# Homo sapiens FBRS Probable fibrosin-1

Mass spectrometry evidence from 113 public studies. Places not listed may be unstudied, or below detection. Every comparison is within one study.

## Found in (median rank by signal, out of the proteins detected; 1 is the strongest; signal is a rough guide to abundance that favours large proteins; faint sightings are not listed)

- SUM159PT cells | #3100 of 6400 (1 study)
- RC-K8 cells | #4000 of 7800 (1 study)
- T2 cells | #3200 of 4700 (1 study)
- LP-1 cells | #4300 of 8100 (1 study)
- HEK293T cells | #4200 of 7800 (11 studies, middle half 3200 to 4700)
- MCF7 cells | #4300 of 8000 (4 studies, 3300 to 5800)
- lymphoma cell lines | #4700 of 9100 (1 study)
- PC-3 cells | #4700 of 9000 (1 study)
- LNCaP cells | #4700 of 8800 (1 study)
- testis | #3800 of 5700 (1 study)
- A2780 cells | #4300 of 7600 (2 studies, 3400 to 5300)
- A375 cells | #4400 of 7400 (2 studies, 3500 to 5200)
- HepG2 cells | #4400 of 7300 (1 study)
- HEK293 cells | #4600 of 7700 (17 studies, middle half 4000 to 4800)
- T-REx-293 cells | #5000 of 8900 (1 study)
- prostate cancer cells | #5200 of 9600 (1 study)
- Flp-In 293 cells | #4700 of 7700 (1 study)
- HAP1 cells | #4800 of 7900 (4 studies, 4400 to 4900)
- OPM-2 cells | #4800 of 8100 (1 study)
- Huh7 cells | #5600 of 11000 (1 study)
- HEK293 Flp-In cells | #5000 of 8400 (1 study)
- NCI-H660 cells | #5300 of 9500 (1 study)
- JJN-3 cells | #5000 of 8400 (1 study)
- U2OS cells | #5000 of 8100 (2 studies, 4900 to 5100)
- Merkel cell carcinoma xenograft tumor (Homo sapiens with Mus musculus) | #5800 of 11000 (1 study)
- cancer cell lines | #4800 of 7300 (1 study)
- K562 cells | #5100 of 8200 (3 studies, 4000 to 5800)
- Flp-In T-REx 293 cells | #5200 of 8300 (1 study)
- MDA-MB-231 cells | #5100 of 7700 (1 study)
- SEM cells | #5400 of 8100 (1 study)
- 1321N1 cells | #6200 of 11000 (1 study)
- PANC-1 cells | #5500 of 8400 (1 study)
- cultured cancer cells | #5600 of 8300 (1 study)
- OCI-Ly1 cells | #5500 of 7900 (1 study)
- Jurkat cells | #5800 of 8800 (2 studies, 5700 to 5900)
- iPSC-derived dopaminergic neurons | #5800 of 8800 (1 study)
- MM.1S cells | #5800 of 8300 (1 study)
- SK-MEL-28 cells | #6800 of 11000 (1 study)
- HCT116 cells | #6500 of 9700 (2 studies, 5900 to 7000)
- LS180 cells | #7400 of 11000 (1 study)

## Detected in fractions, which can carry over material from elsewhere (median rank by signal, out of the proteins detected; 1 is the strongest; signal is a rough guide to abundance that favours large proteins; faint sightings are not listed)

- HEK293F cells, nucleus | #1400 of 5100 (1 study)

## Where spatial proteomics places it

- nucleus | NCI-H1568 cells, NCI-H1975 cells, NCI-H2009 cells, NCI-H727 cells, Flp-In 293 cells

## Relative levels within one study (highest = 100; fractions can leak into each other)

- HPB-ALL cells 100, P12-ICHIKAWA cells 72, PF-382 cells 69, KARPAS-45 cells 69, down to COG-LL-355h cells 39
- HEK293T cells 100, CAL-33 cells 45, Jurkat cells 31, SK-N-AS cells 29

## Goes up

- TGS1 knockdown vs control shRNA [human acute myeloid leukaemia cells]: 1.5x (n=3)
- covalent PIN1 inhibitor CL41 vs DMSO [cultured human cells]: 1.4x (n=2)
- Torin plus CK2 inhibitor vs Torin alone [cultured human cells (FamC set)]: 1.8x (n=4)
- Torin plus ATR inhibitor vs Torin alone [cultured human cells (FamC set)]: 1.9x (n=4)
- MLN4924 (2 µM, 24 h) vs DMSO [human HEK293T cells]: 1.5x (n=3)
- HBO1 overexpression vs empty vector [human HEK293T cells]: quantified only in HBO1 overexpression (n=3)
- chronic heat stress 39 °C for 1 day vs 37 °C, wild type [human HEK293T cells]: 1.5x (n=3)
- hydrogen peroxide (2 h, lysed 24 h later) vs untreated [proliferative early-passage human IMR90 lung fibroblasts]: 1.6x (n=3)
- day 1 vs day 0 of neuronal differentiation [H9 human embryonic stem cells differentiating into induced neurons by NGN2 induction]: 1.6x (n=2)
- day 2 vs day 0 of neuronal differentiation [H9 human embryonic stem cells differentiating into induced neurons by NGN2 induction]: 1.5x (n=2)
- day 4 vs day 0 of neuronal differentiation [H9 human embryonic stem cells differentiating into induced neurons by NGN2 induction]: 1.8x (n=2)
- day 6 vs day 0 of neuronal differentiation [H9 human embryonic stem cells differentiating into induced neurons by NGN2 induction]: 2x (n=2); this study has 3 more such comparisons
- iPSC-derived endothelial cells (day 21) vs undifferentiated iPSCs [human iPSC-derived endothelial cells vs human induced pluripotent stem cells]: quantified only in iEC (n=3)
- day 3 of neuronal differentiation vs undifferentiated iPSCs [human KOLF2.1J iPSCs differentiated into neurons in culture]: 2.1x (n=5)
- chronic BRAF-inhibitor resistant vs parental, both DMSO-treated [human K029A melanoma cells]: 1.4x (n=3)
- TGF-β1 vs untreated [human LX-2 hepatic stellate cell line lysates]: 1.5x (n=6)
- acidic pH 6.4 vs pH 7.4, both in hypoxia [human SW1222 colorectal cancer cells]: 1.9x (n=3)
- 2% DMSO vs N2B27 medium without DMSO [human naive pluripotent stem cells differentiated in 2D culture toward trophectoderm]: 1.8x

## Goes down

- SARS-CoV-2 infection (24 h) vs mock [human A549-ACE2 cells]: 1.7x (n=4)
- EBV infection (14 days) vs uninfected [primary B cells isolated from human peripheral blood and cultured]: 1.5x (n=3)
- gefitinib-resistant HCC827/GR vs parental HCC827 [human HCC827 lung adenocarcinoma cells]: quantified only in HCC827 parental (n=3)
- FLAG-UPF3A overexpression vs wild type [human HEK293 cells]: quantified only in wild type (n=4)
- doxycycline-induced SPG7 E409Q vs uninduced (DMSO) [human HEK cells with inducible His-tagged SPG7]: 1.5x (n=5)
- NDUFB10 knockout vs wild type [human HEK293T cells]: 1.6x (n=3)
- narciclasine (24 h) vs DMSO [human HMC3 microglial cells]: 2.6x (n=3)
- compound T (48 h) vs DMSO [human LNCaP cells]: 2.7x (n=3)
- STARD7 shRNA knockdown vs control shRNA [human MCF7 breast cancer cells]: 1.9x (n=3)
- palbociclib (7 days) vs DMSO, in serum-containing medium [human MDA-MB-231 breast cancer cells]: 1.8x (n=2)
- palbociclib (7 days) vs DMSO, serum-free medium for the last 24 h [human MDA-MB-231 breast cancer cells]: 1.7x (n=3)
- RMC-7977 (168 h) vs DMSO [human PANC-1 pancreatic cancer cells]: 1.9x (n=3)
- day 8 vs day 0 of neuronal induction, 2D culture [human ReNcell neural stem cells differentiated into neurons]: 1.3x (n=2)
- day 18 vs day 0 of neuronal induction, 2D culture [human ReNcell neural stem cells differentiated into neurons]: 1.5x (n=2)

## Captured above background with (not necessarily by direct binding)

- ATP5A pull-down vs mitochondrial-targeted control, empty vector, DMSO [streptavidin pull-downs of mitochondrial fractions from human cultured cells expressing TurboID (BF) fusions]: 2.1x (n=3)
- RING1B pull-down vs IgG control, cycling cells [anti-RING1B pull-downs from human fibroblasts vs anti-IgG pull-downs from human fibroblasts]: quantified only in Cycling RING1B (n=3)
- RING1B pull-down vs IgG control, quiescent cells [anti-RING1B pull-downs from human fibroblasts vs anti-IgG pull-downs from human fibroblasts]: quantified only in Quiescent RING1B (n=3)
- UXT BioID vs EGFP BioID, with FBS [streptavidin pull-downs of BioID-labelled proteins from human Flp-In T-REx 293 cells]: quantified only in UXT FBS (n=3)
- BirA*-CAPAM pull-down vs BirA* alone [streptavidin BioID pull-downs from human HEK293 T-REx Flp-In cells]: quantified only in CAPAM bait (n=3)
- P44L HA-N-MYC pull-down vs control pull-down [anti-HA pull-downs from human HEK293 cells]: quantified only in P44L N-MYC (n=2)
- EYA4-APEX vs cytosolic APEX [APEX proximity-labelling streptavidin pull-downs from human HEK293 cells expressing mu-opioid receptor]: 5.7x (n=3)
- PSMA4-miniTurbo pull-down vs miniTurbo-only control pull-down, both untreated [streptavidin pull-downs of biotinylated proteins from human HEK293 (Flp-In T-REx) cells expressing PSMA4-miniTurbo vs streptavidin pull-downs of biotinylated proteins from human HEK293 (Flp-In T-REx) cells expressing miniTurbo alone]: 3x (n=4)
- GlcNAz labeling vs no GlcNAz [GlcNAz click-chemistry pull-downs from human HEK293T cells]: 4.7x (n=3)
- BirA*-LSD1 pull-down vs BirA*-NLS [streptavidin pull-downs from human HEK293T cells transiently expressing BirA* fusion proteins]: 3.3x (n=3)
- BirA*-CoREST1 pull-down vs BirA*-NLS [streptavidin pull-downs from human HEK293T cells transiently expressing BirA* fusion proteins]: 3x (n=3)
- BirA*-PHF21A pull-down vs BirA*-NLS [streptavidin pull-downs from human HEK293T cells transiently expressing BirA* fusion proteins]: 5.4x (n=3)
- BioID-Myc-EYA4 pull-down vs BioID-Myc alone [streptavidin pull-downs of biotinylated proteins from human HEK293T cells expressing BioID-Myc constructs]: 6.2x (n=4)
- TRMT112-BirA* pull-down vs eGFP-BirA* [BioID streptavidin pull-downs from human HEK293T cells]: 10x (n=5)
- NRF2 E79Q miniTurbo pull-down vs NLS-miniTurbo control [streptavidin pull-downs of biotinylated proteins from human HEK293T cells expressing miniTurbo fusions]: quantified only in NRF2 E79Q (n=3)
- MAFG miniTurbo pull-down (DMSO) vs NLS-miniTurbo control [streptavidin pull-downs of biotinylated proteins from human HEK293T cells expressing miniTurbo fusions]: 19x (n=2)
- ZNF746 miniTurbo pull-down (DMSO) vs NLS-miniTurbo control [streptavidin pull-downs of biotinylated proteins from human HEK293T cells expressing miniTurbo fusions]: quantified only in ZNF746 DMSO (n=3)
- MYB ChIP vs IgG ChIP, both dTAG-treated [ChIP pull-downs of crosslinked chromatin from human Jurkat cells]: quantified only in dTAG MYB (n=4)
- FOXA1-BioID vs GFP-BioID [streptavidin pull-downs of BioID fusions from human LNCaP cells]: quantified only in FOXA1 bait (n=3)
- NS5 BioID vs negative control [BioID proximity-labelled proteins from human T-REx HEK293 cells]: 18x (n=4)
- myc-BirA*-TLE1 proximity labelling vs myc-BirA* alone [streptavidin pull-downs from human U2OS cells expressing myc-BirA* constructs]: quantified only in TLE1 bait (n=2)
- myc-BirA*-TLE3 proximity labelling vs myc-BirA* alone [streptavidin pull-downs from human U2OS cells expressing myc-BirA* constructs]: quantified only in TLE3 bait (n=2)

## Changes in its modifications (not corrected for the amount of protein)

- K251 acetylation (Q9HAH7): KANSL2 knockout vs wild type [human JJN3 multiple myeloma cells]: 1.4x higher (n=4)
- S261 phosphorylation (Q9HAH7): copanlisib (24 h) vs vehicle control (24 h) [human pancreatic ductal adenocarcinoma cells]: 1.7x higher (n=3)
- S261 phosphorylation (Q9HAH7): copanlisib plus subasumstat (24 h) vs vehicle control (24 h) [human pancreatic ductal adenocarcinoma cells]: 1.6x higher (n=3)
- S281 phosphorylation (Q9HAH7): cisplatin for 24 h vs untreated, V5-CT45 cells [human OVCAR5 ovarian cancer cells]: 2x lower (n=4)
- S281 phosphorylation (Q9HAH7): vvDD-IL2 vaccinia virus infection vs mock [human PANC-1 pancreatic carcinoma cells]: 2.2x lower (n=4)
- S281 phosphorylation (Q9HAH7): ZNF217 knockout vs wild type [human RC-K8 lymphoma cell clones]: 1.8x lower (n=4)
- S281 phosphorylation (Q9HAH7): SCF (30 min) vs untreated [human skin-derived mast cells cultured from skin]: 2x lower (n=3)
- S281 phosphorylation (Q9HAH7): SCF (30 min) vs untreated [human skin-derived mast cells cultured from foreskin tissue]: 2x lower (n=3)
- S281 phosphorylation (Q9HAH7): 4 days vs 0 min of differentiation [human pluripotent stem cells differentiating into cerebral organoids]: 2.2x higher (n=4)
- S281 phosphorylation (Q9HAH7): 8 days vs 0 min of differentiation [human pluripotent stem cells differentiating into cerebral organoids]: 2.4x higher (n=4)
- S351 phosphorylation (Q9HAH7): 10% serum (10 min) vs untreated [human cardiac myocytes (HCM) in culture]: 2.7x lower (n=4)
- S351 phosphorylation (Q9HAH7): 10% serum (10 min) vs untreated [human HaCaT cells]: 2x lower (n=4)
- S351 phosphorylation (Q9HAH7): 10% serum (10 min) vs untreated [human ML-1 cells]: 2.6x lower (n=4)
- S447 phosphorylation (Q9HAH7): 10% serum (10 min) vs untreated [human ML-1 cells]: 12x higher (n=4)
- S448 phosphorylation (Q9HAH7): MRTX1257 (24 h) vs DMSO [human MIA PaCa-2 pancreatic cancer cells]: 1.4x lower (n=4)
- S448 phosphorylation (Q9HAH7): 10% serum (10 min) vs untreated [human MIA PaCa-2 cells]: 480x lower (n=4)
- T284 phosphorylation (Q9HAH7): vvDD-IL2 vaccinia virus infection vs mock [human PANC-1 pancreatic carcinoma cells]: 1.6x lower (n=4)
- T428 phosphorylation (Q9HAH7): CT45 siRNA vs control siRNA, untreated [human 59M ovarian cancer cells]: 1.9x lower (n=4)
- T428 phosphorylation (Q9HAH7): 10% serum (10 min) vs untreated [human cardiac myocytes (HCM) in culture]: 3x lower (n=4)